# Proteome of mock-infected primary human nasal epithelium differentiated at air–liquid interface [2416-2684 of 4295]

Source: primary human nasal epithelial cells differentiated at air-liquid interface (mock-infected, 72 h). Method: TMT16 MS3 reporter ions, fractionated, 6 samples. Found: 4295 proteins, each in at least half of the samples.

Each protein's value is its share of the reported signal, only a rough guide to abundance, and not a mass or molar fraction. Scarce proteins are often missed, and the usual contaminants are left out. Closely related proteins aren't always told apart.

| rank | gene | name | abundance (ppm) |
| --- | --- | --- | --- |
| 2416 | ZNF326 | DBIRD complex subunit ZNF326 | 26 |
| 2417 | RRM2B | Ribonucleoside-diphosphate reductase subunit M2 B | 26 |
| 2418 | SSRP1 | FACT complex subunit SSRP1 | 26 |
| 2419 | DDX3Y | ATP-dependent RNA helicase DDX3Y | 26 |
| 2420 | ZNF512 | Zinc finger protein 512 | 26 |
| 2421 | SNTB2 | Beta-2-syntrophin | 26 |
| 2422 | CARS2 | Probable cysteine--tRNA ligase, mitochondrial | 26 |
| 2423 | CBX1 | Chromobox protein homolog 1 | 26 |
| 2424 | RYR1 | Ryanodine receptor 1 | 26 |
| 2425 | ACY1 | Aminoacylase-1 | 25 |
| 2426 | GMFB | Glia maturation factor beta | 25 |
| 2427 | EIF2AK2 | Interferon-induced, double-stranded RNA-activated protein kinase | 25 |
| 2428 | COMMD3 | COMM domain-containing protein 3 | 25 |
| 2429 | ACSL4 | Long-chain-fatty-acid--CoA ligase 4 | 25 |
| 2430 | LARS2 | Leucine--tRNA ligase, mitochondrial | 25 |
| 2431 | CFAP300 | Cilia- and flagella-associated protein 300 | 25 |
| 2432 | OXSR1 | Serine/threonine-protein kinase OSR1 | 25 |
| 2433 | MRPS26 | Small ribosomal subunit protein mS26 | 25 |
| 2434 | HRAS | GTPase HRas | 25 |
| 2435 | MYG1 | MYG1 exonuclease | 25 |
| 2436 | GDAP1 | Ganglioside-induced differentiation-associated protein 1 | 25 |
| 2437 | MPP7 | MAGUK p55 subfamily member 7 | 25 |
| 2438 | RAE1 | mRNA export factor RAE1 | 25 |
| 2439 | ZC3H14 | Zinc finger CCCH domain-containing protein 14 | 25 |
| 2440 | RDH13 | Retinol dehydrogenase 13 | 25 |
| 2441 | SMARCA4 | SWI/SNF-related matrix-associated actin-dependent regulator of chromatin subfamily A member 4 | 25 |
| 2442 | NDUFA11 | NADH dehydrogenase [ubiquinone] 1 alpha subcomplex subunit 11 | 25 |
| 2443 | TMEM33 | Transmembrane protein 33 | 25 |
| 2444 | NRAS | GTPase NRas | 25 |
| 2445 | LRRC18 | Leucine-rich repeat-containing protein 18 | 25 |
| 2446 | TCF25 | Ribosome quality control complex subunit TCF25 | 25 |
| 2447 | PODXL | Podocalyxin | 25 |
| 2448 | AK9 | Adenylate kinase 9 | 25 |
| 2449 | CLNS1A | Methylosome subunit pICln | 25 |
| 2450 | SRR | Serine racemase | 25 |
| 2451 | RPA3 | Replication protein A 14 kDa subunit | 25 |
| 2452 | ELAPOR1 | Endosome/lysosome-associated apoptosis and autophagy regulator 1 | 25 |
| 2453 | PIBF1 | Progesterone-induced-blocking factor 1 | 25 |
| 2454 | TRIM22 | E3 ubiquitin-protein ligase TRIM22 | 25 |
| 2455 | TCHP | Trichoplein keratin filament-binding protein | 24 |
| 2456 | MSTO1 | Protein misato homolog 1 | 24 |
| 2457 | PTBP3 | Polypyrimidine tract-binding protein 3 | 24 |
| 2458 | SCAMP3 | Secretory carrier-associated membrane protein 3 | 24 |
| 2459 | TRMT10C | tRNA methyltransferase 10 homolog C | 24 |
| 2460 | PAK1 | Serine/threonine-protein kinase PAK 1 | 24 |
| 2461 | NEMF | Ribosome quality control complex subunit NEMF | 24 |
| 2462 | TRIR | Telomerase RNA component interacting RNase | 24 |
| 2463 | SULT1A1/SULT1A2 | Sulfotransferase 1A1 | 24 |
| 2464 | TXLNA | Alpha-taxilin | 24 |
| 2465 | NXN | Nucleoredoxin | 24 |
| 2466 | TBCD | Tubulin-specific chaperone D | 24 |
| 2467 | NDUFV3 | NADH dehydrogenase [ubiquinone] flavoprotein 3, mitochondrial | 24 |
| 2468 | ELMOD2 | ELMO domain-containing protein 2 | 24 |
| 2469 | CSTF3 | Cleavage stimulation factor subunit 3 | 24 |
| 2470 | NCCRP1 | F-box only protein 50 | 24 |
| 2471 | SEC24B | Protein transport protein Sec24B | 24 |
| 2472 | ATP6V0A4 | V-type proton ATPase 116 kDa subunit a 4 | 24 |
| 2473 | ARL6IP1 | ADP-ribosylation factor-like protein 6-interacting protein 1 | 24 |
| 2474 | NARS2 | Asparaginyl-tRNA synthetase | 24 |
| 2475 | WDR77 | Methylosome protein WDR77 | 24 |
| 2476 | PSMB10 | Proteasome subunit beta type-10 | 24 |
| 2477 | RALGAPA2 | Ral GTPase-activating protein subunit alpha-2 | 24 |
| 2478 | MRPL43 | Large ribosomal subunit protein mL43 | 24 |
| 2479 | UBQLN2 | Ubiquilin-2 | 24 |
| 2480 | DHX36 | ATP-dependent DNA/RNA helicase DHX36 | 24 |
| 2481 | APPL1 | DCC-interacting protein 13-alpha | 24 |
| 2482 | ATXN10 | Ataxin-10 | 24 |
| 2483 | TTN | Titin | 24 |
| 2484 | KIF3A | Kinesin-like protein KIF3A | 24 |
| 2485 | CBFB | Core-binding factor subunit beta | 24 |
| 2486 | MESD | LRP chaperone MESD | 24 |
| 2487 | TPMT | Thiopurine S-methyltransferase | 24 |
| 2488 | PCMTD1 | Protein-L-isoaspartate O-methyltransferase domain-containing protein 1 | 24 |
| 2489 | CRKL | Crk-like protein | 24 |
| 2490 | PDCD10 | Programmed cell death protein 10 | 23 |
| 2491 | PQBP1 | Polyglutamine-binding protein 1 | 23 |
| 2492 | SGTA | Small glutamine-rich tetratricopeptide repeat-containing protein alpha | 23 |
| 2493 | LYPLAL1 | Lysophospholipase-like protein 1 | 23 |
| 2494 | HSD17B11 | Estradiol 17-beta-dehydrogenase 11 | 23 |
| 2495 | CWC15 | Spliceosome-associated protein CWC15 homolog | 23 |
| 2496 | ABCB7 | Iron-sulfur clusters transporter ABCB7, mitochondrial | 23 |
| 2497 | ENDOG | Endonuclease G, mitochondrial | 23 |
| 2498 | EIF3M | Eukaryotic translation initiation factor 3 subunit M | 23 |
| 2499 | CDKN2AIP | CDKN2A-interacting protein | 23 |
| 2500 | NUBP2 | Cytosolic Fe-S cluster assembly factor NUBP2 | 23 |
| 2501 | UBLCP1 | Ubiquitin-like domain-containing CTD phosphatase 1 | 23 |
| 2502 | SCAMP1 | Secretory carrier-associated membrane protein 1 | 23 |
| 2503 | CIAPIN1 | Anamorsin | 23 |
| 2504 | VWA3B | von Willebrand factor A domain-containing protein 3B | 23 |
| 2505 | IFT25 | Intraflagellar transport protein 25 homolog | 23 |
| 2506 | GNAQ | Guanine nucleotide-binding protein G(q) subunit alpha | 23 |
| 2507 | MRPL58 | Large ribosomal subunit protein mL62 | 23 |
| 2508 | ECT2L | Epithelial cell-transforming sequence 2 oncogene-like | 23 |
| 2509 | BUD31 | Protein BUD31 homolog | 23 |
| 2510 | MRPL46 | Large ribosomal subunit protein mL46 | 23 |
| 2511 | STX7 | Syntaxin-7 | 23 |
| 2512 | MRI1 | Methylthioribose-1-phosphate isomerase | 23 |
| 2513 | COQ5 | 2-methoxy-6-polyprenyl-1,4-benzoquinol methylase, mitochondrial | 23 |
| 2514 | KDM1A | Lysine-specific histone demethylase 1A | 23 |
| 2515 | SLC3A2 | Amino acid transporter heavy chain SLC3A2 | 23 |
| 2516 | DNAH12 | Dynein axonemal heavy chain 12 | 23 |
| 2517 | CETN3 | Centrin-3 | 23 |
| 2518 | IGF2R | Cation-independent mannose-6-phosphate receptor | 23 |
| 2519 | NEDD4L | E3 ubiquitin-protein ligase NEDD4-like | 23 |
| 2520 | DRG2 | Developmentally-regulated GTP-binding protein 2 | 23 |
| 2521 | C7orf25 | UPF0415 protein C7orf25 | 22 |
| 2522 | PDPR | Pyruvate dehydrogenase phosphatase regulatory subunit, mitochondrial | 22 |
| 2523 | CEP83 | Centrosomal protein of 83 kDa | 22 |
| 2524 | NHLRC3 | NHL repeat-containing protein 3 | 22 |
| 2525 | HLA-DRA/HLA-DQA2 | HLA class II histocompatibility antigen, DR alpha chain | 22 |
| 2526 | ERGIC3 | Endoplasmic reticulum-Golgi intermediate compartment protein 3 | 22 |
| 2527 | RAB22A | Ras-related protein Rab-22A | 22 |
| 2528 | CHID1 | Chitinase domain-containing protein 1 | 22 |
| 2529 | CDC42BPG | Serine/threonine-protein kinase MRCK gamma | 22 |
| 2530 | PMPCB | Mitochondrial-processing peptidase subunit beta | 22 |
| 2531 | NUP35 | Nucleoporin NUP35 | 22 |
| 2532 | OTUD4 | OTU domain-containing protein 4 | 22 |
| 2533 | TTC21B | Tetratricopeptide repeat protein 21B | 22 |
| 2534 | NCEH1 | Neutral cholesterol ester hydrolase 1 | 22 |
| 2535 | VEZF1/MAZ/PATZ1 | Vascular endothelial zinc finger 1 | 22 |
| 2536 | ATG7 | Ubiquitin-like modifier-activating enzyme ATG7 | 22 |
| 2537 | ATP6V1D | V-type proton ATPase subunit D | 22 |
| 2538 | HSPG2 | Basement membrane-specific heparan sulfate proteoglycan core protein | 22 |
| 2539 | SAMD15 | Sterile alpha motif domain-containing protein 15 | 22 |
| 2540 | TRMT112 | Multifunctional methyltransferase subunit TRM112-like protein | 22 |
| 2541 | PBLD | Phenazine biosynthesis-like domain-containing protein | 22 |
| 2542 | BBS1 | BBSome complex member BBS1 | 22 |
| 2543 | COQ6 | Ubiquinone biosynthesis monooxygenase COQ6, mitochondrial | 22 |
| 2544 | CDC42EP4 | Cdc42 effector protein 4 | 22 |
| 2545 | NUP37 | Nucleoporin Nup37 | 22 |
| 2546 | GMPS | GMP synthase [glutamine-hydrolyzing] | 22 |
| 2547 | TC2N | Tandem C2 domains nuclear protein | 22 |
| 2548 | SEC63 | Translocation protein SEC63 homolog | 22 |
| 2549 | WWC3 | Protein WWC3 | 22 |
| 2550 | NCALD/HPCA/HPCAL1 | Neurocalcin-delta | 22 |
| 2551 | ANPEP | Aminopeptidase N | 22 |
| 2552 | TM9SF1 | Transmembrane 9 superfamily member 1 | 22 |
| 2553 | LMCD1 | LIM and cysteine-rich domains protein 1 | 21 |
| 2554 | APH1A | Gamma-secretase subunit APH-1A | 21 |
| 2555 | GALNT3 | Polypeptide N-acetylgalactosaminyltransferase 3 | 21 |
| 2556 | CROT | Peroxisomal carnitine O-octanoyltransferase | 21 |
| 2557 | STK38 | Serine/threonine-protein kinase 38 | 21 |
| 2558 | PNPO | Pyridoxine-5'-phosphate oxidase | 21 |
| 2559 | NOP9 | Nucleolar protein 9 | 21 |
| 2560 | ODF2L | Protein BCAP | 21 |
| 2561 | GHITM | Growth hormone-inducible transmembrane protein | 21 |
| 2562 | RAB9A | Ras-related protein Rab-9A | 21 |
| 2563 | CFAP263 | Cilia- and flagella-associated protein 263 | 21 |
| 2564 | WDR5 | WD repeat-containing protein 5 | 21 |
| 2565 | CNTRL | Centriolin | 21 |
| 2566 | OGFR | Opioid growth factor receptor | 21 |
| 2567 | NUP88 | Nuclear pore complex protein Nup88 | 21 |
| 2568 | PPP2R5D | Serine/threonine-protein phosphatase 2A 56 kDa regulatory subunit delta isoform | 21 |
| 2569 | NHLRC2 | NHL repeat-containing protein 2 | 21 |
| 2570 | ACAP2 | Arf-GAP with coiled-coil, ANK repeat and PH domain-containing protein 2 | 21 |
| 2571 | NCSTN | Nicastrin | 21 |
| 2572 | CYB561 | Transmembrane ascorbate-dependent reductase CYB561 | 21 |
| 2573 | BCCIP | BRCA2 and CDKN1A-interacting protein | 21 |
| 2574 | PIP4K2C | Phosphatidylinositol 5-phosphate 4-kinase type-2 gamma | 21 |
| 2575 | TUBB6 | Tubulin beta-6 chain | 21 |
| 2576 | KPNA6 | Importin subunit alpha-7 | 21 |
| 2577 | RBM12B | RNA-binding protein 12B | 21 |
| 2578 | DYDC2 | DPY30 domain-containing protein 2 | 21 |
| 2579 | PHIP | PH-interacting protein | 21 |
| 2580 | CFAP144 | Cilia- and flagella-associated protein 144 | 21 |
| 2581 | SMPD3 | Sphingomyelin phosphodiesterase 3 | 21 |
| 2582 | UBE2L6 | Ubiquitin/ISG15-conjugating enzyme E2 L6 | 21 |
| 2583 | SRP19 | Signal recognition particle 19 kDa protein | 21 |
| 2584 | PGP | Glycerol-3-phosphate phosphatase | 21 |
| 2585 | DAD1 | Dolichyl-diphosphooligosaccharide--protein glycosyltransferase subunit DAD1 | 21 |
| 2586 | MSH2 | DNA mismatch repair protein Msh2 | 21 |
| 2587 | EPS15L1 | Epidermal growth factor receptor substrate 15-like 1 | 21 |
| 2588 | NT5C2 | Cytosolic purine 5'-nucleotidase | 21 |
| 2589 | IFI35 | Interferon-induced 35 kDa protein | 21 |
| 2590 | DHRS3 | Short-chain dehydrogenase/reductase 3 | 21 |
| 2591 | SQSTM1 | Sequestosome-1 | 21 |
| 2592 | TUSC3 | Dolichyl-diphosphooligosaccharide--protein glycosyltransferase subunit TUSC3 | 21 |
| 2593 | PAPSS2 | Bifunctional 3'-phosphoadenosine 5'-phosphosulfate synthase 2 | 21 |
| 2594 | IGBP1 | Immunoglobulin-binding protein 1 | 21 |
| 2595 | COA3 | Cytochrome c oxidase assembly factor 3 homolog, mitochondrial | 21 |
| 2596 | NUDT4B/NUDT4/NUDT11/… | Diphosphoinositol polyphosphate phosphohydrolase NUDT4B | 21 |
| 2597 | UBL5 | Ubiquitin-like protein 5 | 21 |
| 2598 | PITPNM1 | Membrane-associated phosphatidylinositol transfer protein 1 | 20 |
| 2599 | LANCL2 | LanC-like protein 2 | 20 |
| 2600 | SUPT5H | Transcription elongation factor SPT5 | 20 |
| 2601 | DIP2B | Disco-interacting protein 2 homolog B | 20 |
| 2602 | OSBPL3 | Oxysterol-binding protein-related protein 3 | 20 |
| 2603 | ZC3H3 | Zinc finger CCCH domain-containing protein 3 | 20 |
| 2604 | CFAP46 | Cilia- and flagella-associated protein 46 | 20 |
| 2605 | ATP8B1 | Phospholipid-transporting ATPase IC | 20 |
| 2606 | AASDHPPT | L-aminoadipate-semialdehyde dehydrogenase-phosphopantetheinyl transferase | 20 |
| 2607 | CLUH | Clustered mitochondria protein homolog | 20 |
| 2608 | DLG3 | Disks large homolog 3 | 20 |
| 2609 | RUFY1 | RUN and FYVE domain-containing protein 1 | 20 |
| 2610 | MIA3 | Transport and Golgi organization protein 1 homolog | 20 |
| 2611 | TP53RK | EKC/KEOPS complex subunit TP53RK | 20 |
| 2612 | PEX14 | Peroxisomal membrane protein PEX14 | 20 |
| 2613 | MX2 | Interferon-induced GTP-binding protein Mx2 | 20 |
| 2614 | EIF2B1 | Translation initiation factor eIF2B subunit alpha | 20 |
| 2615 | BAG5 | BAG family molecular chaperone regulator 5 | 20 |
| 2616 | TRIP4 | Activating signal cointegrator 1 | 20 |
| 2617 | ENY2 | Transcription and mRNA export factor ENY2 | 20 |
| 2618 | PAIP2 | Polyadenylate-binding protein-interacting protein 2 | 20 |
| 2619 | PKP4 | Plakophilin-4 | 20 |
| 2620 | VAMP3 | Vesicle-associated membrane protein 3 | 20 |
| 2621 | LSM14B | Protein LSM14 homolog B | 20 |
| 2622 | CTCF | Transcriptional repressor CTCF | 20 |
| 2623 | PUDP | Pseudouridine-5'-phosphatase | 20 |
| 2624 | EFCAB7 | EF-hand calcium-binding domain-containing protein 7 | 20 |
| 2625 | BCL2L1 | Bcl-2-like protein 1 | 20 |
| 2626 | UROD | Uroporphyrinogen decarboxylase | 20 |
| 2627 | GOLGA3 | Golgin subfamily A member 3 | 20 |
| 2628 | NBEA | Neurobeachin | 20 |
| 2629 | GNL3 | Guanine nucleotide-binding protein-like 3 | 20 |
| 2630 | EFEMP1 | EGF-containing fibulin-like extracellular matrix protein 1 | 19 |
| 2631 | SEL1L | Protein sel-1 homolog 1 | 19 |
| 2632 | AAMDC | Mth938 domain-containing protein | 19 |
| 2633 | BSG | Basigin | 19 |
| 2634 | FSD1L | FSD1-like protein | 19 |
| 2635 | STAMBP | STAM-binding protein | 19 |
| 2636 | LSM12 | Protein LSM12 | 19 |
| 2637 | ZNF428 | Zinc finger protein 428 | 19 |
| 2638 | MSRA | Mitochondrial peptide methionine sulfoxide reductase | 19 |
| 2639 | EPDR1 | Mammalian ependymin-related protein 1 | 19 |
| 2640 | DNAI4 | Dynein axonemal intermediate chain 4 | 19 |
| 2641 | MCAT | Malonyl-CoA-acyl carrier protein transacylase, mitochondrial | 19 |
| 2642 | MAP2K4 | Dual specificity mitogen-activated protein kinase kinase 4 | 19 |
| 2643 | DPAGT1 | UDP-N-acetylglucosamine--dolichyl-phosphate N-acetylglucosaminephosphotransferase | 19 |
| 2644 | ABRAXAS2 | BRISC complex subunit Abraxas 2 | 19 |
| 2645 | STK26/STK25 | Serine/threonine-protein kinase 26 | 19 |
| 2646 | RBM26 | RNA-binding protein 26 | 19 |
| 2647 | ACYP2 | Acylphosphatase-2 | 19 |
| 2648 | DHX38 | Pre-mRNA-splicing factor ATP-dependent RNA helicase PRP16 | 19 |
| 2649 | PLRG1 | Pleiotropic regulator 1 | 19 |
| 2650 | COPS7B | COP9 signalosome complex subunit 7b | 19 |
| 2651 | STX18 | Syntaxin-18 | 19 |
| 2652 | ANKRD65 | Ankyrin repeat domain-containing protein 65 | 19 |
| 2653 | SCLT1 | Sodium channel and clathrin linker 1 | 19 |
| 2654 | IPO9 | Importin-9 | 19 |
| 2655 | GGA1 | ADP-ribosylation factor-binding protein GGA1 | 19 |
| 2656 | RABEP2 | Rab GTPase-binding effector protein 2 | 19 |
| 2657 | RABGAP1 | Rab GTPase-activating protein 1 | 19 |
| 2658 | CLIC4 | Chloride intracellular channel protein 4 | 19 |
| 2659 | CPSF3 | Cleavage and polyadenylation specificity factor subunit 3 | 19 |
| 2660 | SART1 | U4/U6.U5 tri-snRNP-associated protein 1 | 19 |
| 2661 | AGPAT5 | 1-acyl-sn-glycerol-3-phosphate acyltransferase epsilon | 19 |
| 2662 | TATDN1 | Deoxyribonuclease TATDN1 | 19 |
| 2663 | CMTM4 | CKLF-like MARVEL transmembrane domain-containing protein 4 | 19 |
| 2664 | TRMU | Mitochondrial tRNA-specific 2-thiouridylase 1 | 19 |
| 2665 | ABAT | 4-aminobutyrate aminotransferase, mitochondrial | 19 |
| 2666 | GLE1 | mRNA export factor GLE1 | 19 |
| 2667 | RPAP3 | RNA polymerase II-associated protein 3 | 19 |
| 2668 | DTX3L | E3 ubiquitin-protein ligase DTX3L | 19 |
| 2669 | CNPY3 | Protein canopy homolog 3 | 19 |
| 2670 | SLC25A19 | Mitochondrial thiamine pyrophosphate carrier | 19 |
| 2671 | PCYT1A | Choline-phosphate cytidylyltransferase A | 19 |
| 2672 | NUDCD1 | NudC domain-containing protein 1 | 19 |
| 2673 | NUDT12 | NAD-capped RNA hydrolase NUDT12 | 18 |
| 2674 | MRPL37 | Large ribosomal subunit protein mL37 | 18 |
| 2675 | CATIP | Ciliogenesis-associated TTC17-interacting protein | 18 |
| 2676 | COQ9 | Ubiquinone biosynthesis protein COQ9, mitochondrial | 18 |
| 2677 | RHOT2 | Mitochondrial Rho GTPase 2 | 18 |
| 2678 | RAI14 | Ankycorbin | 18 |
| 2679 | TTC12 | Tetratricopeptide repeat protein 12 | 18 |
| 2680 | SCAMP2 | Secretory carrier-associated membrane protein 2 | 18 |
| 2681 | POLR2E | DNA-directed RNA polymerases I, II, and III subunit RPABC1 | 18 |
| 2682 | SLC35B2 | Adenosine 3'-phospho 5'-phosphosulfate transporter 1 | 18 |
| 2683 | WBP2 | WW domain-binding protein 2 | 18 |
| 2684 | EHHADH | Peroxisomal bifunctional enzyme | 18 |